== Canis lupus PSAT1 (Phosphoserine aminotransferase) ==

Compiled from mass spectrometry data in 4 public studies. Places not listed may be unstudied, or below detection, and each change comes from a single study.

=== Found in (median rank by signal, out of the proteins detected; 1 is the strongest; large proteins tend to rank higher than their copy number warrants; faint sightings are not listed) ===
endothelial colony-forming cells  rank 1600 of 7200 (1 study)

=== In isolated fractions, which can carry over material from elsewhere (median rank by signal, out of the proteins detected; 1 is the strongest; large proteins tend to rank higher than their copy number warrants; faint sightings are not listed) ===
adipose-derived mesenchymal stem cells, culture medium  rank 110 of 580 (2 studies, 100 to 130)
dog uterine stromal cells, extracellular vesicles  rank 270 of 2200 (1 study)